## PF3D7_1148700 (Plasmodium RESA N-terminal domain-containing protein) in Plasmodium falciparum

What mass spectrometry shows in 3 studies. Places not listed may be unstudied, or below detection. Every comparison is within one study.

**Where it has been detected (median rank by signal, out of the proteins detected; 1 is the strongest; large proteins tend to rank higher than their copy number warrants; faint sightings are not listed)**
- cultured cells [rank 800 of 3800 (2 studies, 690 to 920)]
- gametocytes [rank 1100 of 4300 (1 study)]
- asexual blood stage (Plasmodium falciparum with Homo sapiens) [rank 1700 of 5900 (1 study)]

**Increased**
- GID2 knockout vs wild type — Plasmodium falciparum parasites in cultured human red blood cells, whole cell lysate — 1.5× (n=5)

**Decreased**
- DPL deletion vs wild type, day 6 — Plasmodium falciparum IGP2 gametocytes in cultured human red blood cells — 1.6× (n=4)